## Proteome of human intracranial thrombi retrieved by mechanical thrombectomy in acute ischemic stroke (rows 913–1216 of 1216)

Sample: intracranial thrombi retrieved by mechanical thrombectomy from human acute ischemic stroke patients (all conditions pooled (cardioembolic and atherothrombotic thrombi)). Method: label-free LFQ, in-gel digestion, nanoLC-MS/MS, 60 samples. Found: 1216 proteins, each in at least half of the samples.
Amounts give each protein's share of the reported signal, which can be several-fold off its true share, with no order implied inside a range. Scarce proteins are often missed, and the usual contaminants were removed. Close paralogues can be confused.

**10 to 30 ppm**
gene	protein
ABCC4	ATP-binding cassette sub-family C member 4
ABHD10	Palmitoyl-protein thioesterase ABHD10, mitochondrial
ACSL4	Long-chain-fatty-acid--CoA ligase 4
ACSS1	Acetyl-coenzyme A synthetase 2-like, mitochondrial
ADPGK	ADP-dependent glucokinase
AGPS	Alkyldihydroxyacetonephosphate synthase, peroxisomal
AHCYL1/AHCYL2	S-adenosylhomocysteine hydrolase-like protein 1
AP3B1	AP-3 complex subunit beta-1
APOA4	Apolipoprotein A-IV
APOE	Apolipoprotein E
APP	Amyloid-beta precursor protein
ASAP1	Arf-GAP with SH3 domain, ANK repeat and PH domain-containing protein 1
ATP5PB	ATP synthase peripheral stalk subunit b, mitochondrial
ATP6V0D1	V-type proton ATPase subunit d 1
ATP6V1C1	V-type proton ATPase subunit C 1
ATP6V1E1	V-type proton ATPase subunit E 1
C1QA	Complement C1q subcomponent subunit A
C7	Complement component C7
C8A	Complement component C8 alpha chain
CAD	Multifunctional protein CAD
CAST	Calpastatin
CD109	CD109 antigen
CD5L	CD5 antigen-like
CFD	Complement factor D
CHMP6	Charged multivesicular body protein 6
CKAP4	Cytoskeleton-associated protein 4
CKAP5	Cytoskeleton-associated protein 5
CMPK1	UMP-CMP kinase
COPE	Coatomer subunit epsilon
COPG1	Coatomer subunit gamma-1
CPT2	Carnitine O-palmitoyltransferase 2, mitochondrial
CRYZ	Quinone oxidoreductase
CSE1L	Exportin-2
CSK	Tyrosine-protein kinase CSK
CTSS	Cathepsin S
CYB5R1	NADH-cytochrome b5 reductase 1
DAAM1	Disheveled-associated activator of morphogenesis 1
DCTN2	Dynactin subunit 2
DERA	Deoxyribose-phosphate aldolase
DLAT	Dihydrolipoyllysine-residue acetyltransferase component of pyruvate dehydrogenase complex, mitochondrial
DNAJC5	DnaJ homolog subfamily C member 5
DPP7	Dipeptidyl peptidase 2
DTD1	D-aminoacyl-tRNA deacylase 1
DYNC1H1	Cytoplasmic dynein 1 heavy chain 1
ECHS1	Enoyl-CoA hydratase, mitochondrial
EFHD2	EF-hand domain-containing protein D2
EIF3A	Eukaryotic translation initiation factor 3 subunit A
EIF3I	Eukaryotic translation initiation factor 3 subunit I
EIF3L	Eukaryotic translation initiation factor 3 subunit L
EIF4E	Eukaryotic translation initiation factor 4E
EPHX1	Epoxide hydrolase 1
EPS15L1	Epidermal growth factor receptor substrate 15-like 1
ERMAP	Erythroid membrane-associated protein
ESYT2	Extended synaptotagmin-2
ETF1	Eukaryotic peptide chain release factor subunit 1
ETHE1	Persulfide dioxygenase ETHE1, mitochondrial
FCGR2A/FCGR2C	Low affinity immunoglobulin gamma Fc region receptor II-a
FCGR3A	Low affinity immunoglobulin gamma Fc region receptor III-A
FCGR3B	Low affinity immunoglobulin gamma Fc region receptor III-B
FYB1	FYN-binding protein 1
GAPVD1	GTPase-activating protein and VPS9 domain-containing protein 1
GGCT	Gamma-glutamylcyclotransferase
GLUL	Glutamine synthetase
GMPPB	Mannose-1-phosphate guanylyltransferase catalytic subunit beta
GOLT1B	Vesicle transport protein GOT1B
GSPT1/GSPT2	Eukaryotic peptide chain release factor GTP-binding subunit ERF3A
GYPC	Glycophorin-C
HACD3	Very-long-chain (3R)-3-hydroxyacyl-CoA dehydratase 3
HADH	Hydroxyacyl-coenzyme A dehydrogenase, mitochondrial
HDHD2	Haloacid dehalogenase-like hydrolase domain-containing protein 2
HEXB	Beta-hexosaminidase subunit beta
HMGCL	Hydroxymethylglutaryl-CoA lyase, mitochondrial
HNRNPD	Heterogeneous nuclear ribonucleoprotein D0
HNRNPH1	Heterogeneous nuclear ribonucleoprotein H
HSD17B12	Very-long-chain 3-oxoacyl-CoA reductase
HUWE1	E3 ubiquitin-protein ligase HUWE1
IGKV4-1	Immunoglobulin kappa variable 4-1
IGLV1-47/IGLV1-44	Immunoglobulin lambda variable 1-47
ILF3	Interleukin enhancer-binding factor 3
IMPDH2	Inosine-5'-monophosphate dehydrogenase 2
INPP5D	Phosphatidylinositol 3,4,5-trisphosphate 5-phosphatase 1
ITGAX	Integrin alpha-X
IVD	Isovaleryl-CoA dehydrogenase, mitochondrial
KARS1	Lysine--tRNA ligase
KPNA4	Importin subunit alpha-3
LBP	Lipopolysaccharide-binding protein
LGALS3BP	Galectin-3-binding protein
LGALSL	Galectin-related protein
LMNA	Prelamin-A/C
LSP1	Lymphocyte-specific protein 1
MACROH2A1	Core histone macro-H2A.1
MOGS	Mannosyl-oligosaccharide glucosidase
MRI1	Methylthioribose-1-phosphate isomerase
MSRA	Mitochondrial peptide methionine sulfoxide reductase
MTMR12	Myotubularin-related protein 12
MVD	Diphosphomevalonate decarboxylase
MYO18A	Unconventional myosin-XVIIIa
MYO1F	Unconventional myosin-If
NAP1L4	Nucleosome assembly protein 1-like 4
NDUFS2	NADH dehydrogenase [ubiquinone] iron-sulfur protein 2, mitochondrial
NDUFS3	NADH dehydrogenase [ubiquinone] iron-sulfur protein 3, mitochondrial
NEK9	Serine/threonine-protein kinase Nek9
NEXN	Nexilin
NHERF1	Na(+)/H(+) exchange regulatory cofactor NHE-RF1
NIT2	Omega-amidase NIT2
OSBP	Oxysterol-binding protein 1
OSBPL8	Oxysterol-binding protein-related protein 8
OXSR1	Serine/threonine-protein kinase OSR1
P2RX1	P2X purinoceptor 1
PADI2	Protein-arginine deiminase type-2
PCBP2	Poly(rC)-binding protein 2
PDHA1	Pyruvate dehydrogenase E1 component subunit alpha, somatic form, mitochondrial
PDLIM1	PDZ and LIM domain protein 1
PF4/PF4V1	Platelet factor 4
PGRMC1	Membrane-associated progesterone receptor component 1
PGRMC2	Membrane-associated progesterone receptor component 2
PLA2G4A	Cytosolic phospholipase A2
PLCB2	1-phosphatidylinositol 4,5-bisphosphate phosphodiesterase beta-2
PLSCR1	Phospholipid scramblase 1
PLXDC2	Plexin domain-containing protein 2
PPM1F	Protein phosphatase 1F
PRCP	Lysosomal Pro-X carboxypeptidase
PRKACA	cAMP-dependent protein kinase catalytic subunit alpha
PRKAR2A	cAMP-dependent protein kinase type II-alpha regulatory subunit
PSMB10	Proteasome subunit beta type-10
PSMD10	26S proteasome non-ATPase regulatory subunit 10
PSMD11	26S proteasome non-ATPase regulatory subunit 11
PTPN1	Tyrosine-protein phosphatase non-receptor type 1
PTX3	Pentraxin-related protein PTX3
QARS1	Glutamine--tRNA ligase
RAB27A	Ras-related protein Rab-27A
RAB3D	Ras-related protein Rab-3D
RAB5B	Ras-related protein Rab-5B
RAB8B	Ras-related protein Rab-8B
RAC1/RAC3	Ras-related C3 botulinum toxin substrate 1
RACK1	Small ribosomal subunit protein RACK1
RASA3	Ras GTPase-activating protein 3
RDX	Radixin
RER1	Protein RER1
ROCK1	Rho-associated protein kinase 1
RPL5	Large ribosomal subunit protein uL18
RTCA	RNA 3'-terminal phosphate cyclase
RTCB	RNA-splicing ligase RtcB homolog
S100A4	Protein S100-A4
SAMM50	Sorting and assembly machinery component 50 homolog
SAR1A	Small COPII coat GTPase SAR1A
SARS1	Serine--tRNA ligase, cytoplasmic
SDHB	Succinate dehydrogenase [ubiquinone] iron-sulfur subunit, mitochondrial
SEC13	Protein SEC13 homolog
SEC14L4	SEC14-like protein 4
SEC23A	Protein transport protein Sec23A
SERPINA6	Corticosteroid-binding globulin
SERPINB8	Serpin B8
SERPINE1	Plasminogen activator inhibitor 1
SERPINH1	Serpin H1
SFPQ	Splicing factor, proline- and glutamine-rich
SHMT2	Serine hydroxymethyltransferase, mitochondrial
SLC25A20	Mitochondrial carnitine/acylcarnitine carrier protein
SOD1	Superoxide dismutase [Cu-Zn]
SRI	Sorcin
SSR1	Translocon-associated protein subunit alpha
STIM1	Stromal interaction molecule 1
STRN3	Striatin-3
SUGT1	Protein SGT1 homolog
SURF4	Surfeit locus protein 4
SYK	Tyrosine-protein kinase SYK
TGFBI	Transforming growth factor-beta-induced protein ig-h3
TMED4	Transmembrane emp24 domain-containing protein 4
TMX1	Thioredoxin-related transmembrane protein 1
TPT1	Translationally-controlled tumor protein
TSN	Translin
TSPAN14	Tetraspanin-14
TTYH3	Protein tweety homolog 3
TWF2	Twinfilin-2
UBE2K	Ubiquitin-conjugating enzyme E2 K
UPF1	Regulator of nonsense transcripts 1
USO1	General vesicular transport factor p115
USP7	Ubiquitin carboxyl-terminal hydrolase 7
VPS13C	Intermembrane lipid transfer protein VPS13C
VPS26B	Vacuolar protein sorting-associated protein 26B
VPS4B	Vacuolar protein sorting-associated protein 4B
VSIR	V-type immunoglobulin domain-containing suppressor of T-cell activation
VWA5A	von Willebrand factor A domain-containing protein 5A
ZZEF1	Zinc finger ZZ-type and EF-hand domain-containing protein 1

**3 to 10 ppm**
gene_name	protein_name
ACADSB	Short/branched chain specific acyl-CoA dehydrogenase, mitochondrial
ACP2	Lysosomal acid phosphatase
ANKFY1	Rabankyrin-5
APPL2	DCC-interacting protein 13-beta
ARF1/ARF3	ADP-ribosylation factor 1
ATAD3A	ATPase family AAA domain-containing protein 3A
ATP2B4	Plasma membrane calcium-transporting ATPase 4
BCAM	Basal cell adhesion molecule
BTK	Tyrosine-protein kinase BTK
C1R	Complement C1r subcomponent
CA13	Carbonic anhydrase 13
CAMP	Cathelicidin antimicrobial peptide
CASP6	Caspase-6
CHCHD3	MICOS complex subunit MIC19
CLC	Galectin-10
CLDN5	Claudin-5
CMBL	Carboxymethylenebutenolidase homolog
COASY	Bifunctional coenzyme A synthase
COPB1	Coatomer subunit beta
CTPS2	CTP synthase 2
CTSB	Cathepsin B
CUL5	Cullin-5
CYB5B	Cytochrome b5 type B
DDAH2	Putative hydrolase DDAH2
DDX1	ATP-dependent RNA helicase DDX1
DDX17/DDX5	Probable ATP-dependent RNA helicase DDX17
DDX3X/DDX3Y	ATP-dependent RNA helicase DDX3X
EIF3B	Eukaryotic translation initiation factor 3 subunit B
EIF3D	Eukaryotic translation initiation factor 3 subunit D
EIF5A/EIF5AL1	Eukaryotic translation initiation factor 5A-1
ELMO1	Engulfment and cell motility protein 1
EML3	Echinoderm microtubule-associated protein-like 3
EPRS1	Bifunctional glutamate/proline--tRNA ligase
ERGIC1	Endoplasmic reticulum-Golgi intermediate compartment protein 1
F9	Coagulation factor IX
FKBP4	Peptidyl-prolyl cis-trans isomerase FKBP4
FLNB	Filamin-B
FTH1	Ferritin heavy chain
FUT8	Alpha-(1,6)-fucosyltransferase
GMPPA	Mannose-1-phosphate guanylyltransferase regulatory subunit alpha
GUCY1A1	Guanylate cyclase soluble subunit alpha-1
HACD4	Very-long-chain (3R)-3-hydroxyacyl-CoA dehydratase 4
HEBP2	Heme-binding protein 2
HECTD3	E3 ubiquitin-protein ligase HECTD3
HEXA	Beta-hexosaminidase subunit alpha
HLA-DRA	HLA class II histocompatibility antigen, DR alpha chain
HNRNPA3	Heterogeneous nuclear ribonucleoprotein A3
HSDL1	Inactive hydroxysteroid dehydrogenase-like protein 1
IAH1	Isoamyl acetate-hydrolyzing esterase 1 homolog
IGHV5-51	Immunoglobulin heavy variable 5-51
INPP5A	Inositol polyphosphate-5-phosphatase A
ITGAV	Integrin alpha-V
ITIH3	Inter-alpha-trypsin inhibitor heavy chain H3
JCHAIN	Immunoglobulin J chain
KIF2A	Kinesin-like protein KIF2A
LMNB2	Lamin-B2
LYPLA1	Acyl-protein thioesterase 1
LYPLAL1	Lysophospholipase-like protein 1
MACF1	Microtubule-actin cross-linking factor 1, isoforms 1/2/3/4/5
MAP2K3	Dual specificity mitogen-activated protein kinase kinase 3
MAP4K4/MINK1/TNIK	Mitogen-activated protein kinase kinase kinase kinase 4
MAPKAPK2	MAP kinase-activated protein kinase 2
MAT2A	S-adenosylmethionine synthase isoform type-2
MFSD1	Lysosomal dipeptide transporter MFSD1
MPDU1	Mannose-P-dolichol utilization defect 1 protein
NAXE	NAD(P)H-hydrate epimerase
NCEH1	Neutral cholesterol ester hydrolase 1
NOMO1/NOMO3/NOMO2	BOS complex subunit NOMO1
NPLOC4	Nuclear protein localization protein 4 homolog
PAIP1	Polyadenylate-binding protein-interacting protein 1
PAK2/PAK3	Serine/threonine-protein kinase PAK 2
PCCB	Propionyl-CoA carboxylase beta chain, mitochondrial
PCSK6	Proprotein convertase subtilisin/kexin type 6
PCYOX1	Prenylcysteine oxidase 1
PDLIM5	PDZ and LIM domain protein 5
PEF1	Peflin
PGAM5	Serine/threonine-protein phosphatase PGAM5, mitochondrial
PLAA	Phospholipase A-2-activating protein
PNKD	Probable thioesterase PNKD
PPP5C	Serine/threonine-protein phosphatase 5
PRKCD	Protein kinase C delta type
PRUNE1	Exopolyphosphatase PRUNE1
PSMC6	26S proteasome regulatory subunit 10B
PTPN12	Tyrosine-protein phosphatase non-receptor type 12
RAB35	Ras-related protein Rab-35
RANBP1	Ran-specific GTPase-activating protein
RAP2B	Ras-related protein Rap-2b
RASA1	Ras GTPase-activating protein 1
RBP4	Retinol-binding protein 4
RCC2	Protein RCC2
RPLP0/RPLP0P6	Large ribosomal subunit protein uL10
RPSA	Small ribosomal subunit protein uS2
RRAGC/RRAGD	Ras-related GTP-binding protein C
RRAS	Ras-related protein R-Ras
SCRN1	Secernin-1
SEC31A	Protein transport protein Sec31A
SERPINE2	Glia-derived nexin
SFXN1	Sideroflexin-1
SHMT1	Serine hydroxymethyltransferase, cytosolic
SLC25A11	Mitochondrial 2-oxoglutarate/malate carrier protein
SLC9A1	Sodium/hydrogen exchanger 1
SLFN14	Protein SLFN14
SNAP23	Synaptosomal-associated protein 23
ST3GAL6	Type 2 lactosamine alpha-2,3-sialyltransferase
STK10	Serine/threonine-protein kinase 10
STK24	Serine/threonine-protein kinase 24
STK4	Serine/threonine-protein kinase 4
STOML2	Stomatin-like protein 2, mitochondrial
TCIRG1	V-type proton ATPase 116 kDa subunit a 3
TFRC	Transferrin receptor protein 1
TJP2	Tight junction protein 2
TMT1A	Thiol S-methyltransferase TMT1A
TREML1	Trem-like transcript 1 protein
TRIM58	E3 ubiquitin-protein ligase TRIM58
TUBA8	Tubulin alpha-8 chain
UBA3	NEDD8-activating enzyme E1 catalytic subunit
VNN1	Pantetheinase
WAS	Actin nucleation-promoting factor WAS

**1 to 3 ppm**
gene	description
BCAP29	B-cell receptor-associated protein 29
SFXN3	Sideroflexin-3